# gcvH Glycine cleavage system H protein in Bacteroides thetaiotaomicron

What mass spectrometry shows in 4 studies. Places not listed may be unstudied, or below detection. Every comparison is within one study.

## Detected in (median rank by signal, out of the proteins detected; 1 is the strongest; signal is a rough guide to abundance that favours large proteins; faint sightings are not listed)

* cultured cells (Bacteroides thetaiotaomicron with Agathobacter rectalis) — no. 240 of 2000 (1 study)
* cultured cells — no. 420 of 1900 (4 studies, 240 to 680)

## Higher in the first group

* rokA deletion in ppGpp0 background vs ppGpp0 alone, in whole cells of Bacteroides thetaiotaomicron VPI-5482: 2.3-fold (n=6)